## mapre1b, Microtubule-associated protein RP/EB family member 1, Danio rerio

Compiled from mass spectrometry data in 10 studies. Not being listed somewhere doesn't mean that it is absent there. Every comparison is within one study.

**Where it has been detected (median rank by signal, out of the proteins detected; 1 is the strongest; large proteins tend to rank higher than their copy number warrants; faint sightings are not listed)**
- endothelial cells	no. 360 of 2000 (1 study)
- larval trunk	no. 630 of 5700 (1 study)
- PAC2 cells	no. 790 of 6400 (1 study)
- atrium	no. 840 of 5300 (1 study)
- embryo	no. 800 of 4600 (2 studies, 650 to 940)
- ventricle	no. 870 of 5000 (1 study)
- larva	no. 800 of 3700 (2 studies, 730 to 870)
- eye	no. 1400 of 2700 (1 study)
- sperm	no. 3200 of 4700 (1 study)